Title: Hpn Serine protease hepsin in Mus musculus

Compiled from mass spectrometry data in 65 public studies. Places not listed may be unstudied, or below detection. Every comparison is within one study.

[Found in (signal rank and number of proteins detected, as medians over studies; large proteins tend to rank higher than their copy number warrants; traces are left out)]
- urine  no. 480 of 2000 (1 study)
- pancreas  no. 2800 of 7400 (2 studies, 2200 to 3300)
- liver  no. 2400 of 5700 (51 studies, middle half 2000 to 2800)
- RAW264.7 cells  no. 1800 of 2800 (1 study)
- hepatocytes  no. 3400 of 6600 (3 studies, 1900 to 3900)
- kidney  no. 3500 of 7000 (8 studies, middle half 2700 to 3900)
- kidney tubules  no. 3500 of 6100 (2 studies, 2900 to 4100)

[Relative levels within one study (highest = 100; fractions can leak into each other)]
- brain 100, liver 52, kidney 35
- liver 100, kidney 80, brain 57
- liver 100, kidney 28

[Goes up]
- 4 weeks vs 1 week of age [kidney of C57BL/6J mice]: 1.9-fold (n=10)
- Slc6a6 (TauT) knockout vs wild type [Lin-negative leukemia stem cells sorted from spleens of leukemic mice]: 1.8-fold (n=5)
- NPLC0393 vs no NPLC0393, both with CCl4 [liver of male C57BL/6 mice]: 1.4-fold (n=3)

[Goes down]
- unilateral ureteral obstruction vs sham operation [kidney of adult mice]: quantified only in Sham (n=5)
- young plasma sEV injection vs PBS injection [kidney of 21-month-old male C57BL/6J mice]: 1.6-fold (n=4)
- DEN-induced tumor vs saline-treated liver [mitochondria isolated from liver of adult C3H/HeJ mice]: 1.7-fold (n=8)
- hepatocyte-specific HyD-LIR-Venus expression (Alb-Cre) vs HyD-LIR flox/flox control without Cre [livers of 5-week-old HyD-LIR flox/flox mice]: 1.7-fold
- CCl4 vs olive oil control [liver of male C57BL/6 mice]: 1.5-fold (n=3)
- hepatocyte Tsc1 knockout with RagA GTP vs wild type [livers of adult female mice after 24 h fasting]: 1.4-fold (n=4)
- advanced NASH (fibrotic) vs normal [liver of mice]: 1.5-fold (n=8)
- liver-specific Lonp1 knockout vs wild type [liver of mice]: 2.5-fold (n=3)
- 24 h 2D culture of primary hepatocytes vs whole liver [primary hepatocytes isolated from liver of adult male C57BL/6NTac mice and 2D-cultured vs liver of adult male C57BL/6NTac mice]: 3.6-fold (n=8)
- 4 weeks vs 1 week of age [spleen of C57BL/6J mice]: 1.6-fold (n=10)

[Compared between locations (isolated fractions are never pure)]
- kidney vs brain [Mus musculus]: 2.9-fold lower (n=2)
- kidney vs brain [Mus musculus]: 1.4-fold higher (n=2)
- liver vs brain [Mus musculus]: 1.9-fold lower (n=2)
- liver vs brain [Mus musculus]: 1.7-fold higher (n=2)

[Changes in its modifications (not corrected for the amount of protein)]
- S15 phosphorylation (O35453): long-acting glucagon analogue vs vehicle, chow diet [liver of mice]: 2.5-fold lower (n=4)
- S15 phosphorylation (O35453): long-acting glucagon analogue vs vehicle, wild type on high-fat diet [liver of mice]: 2.9-fold lower (n=4)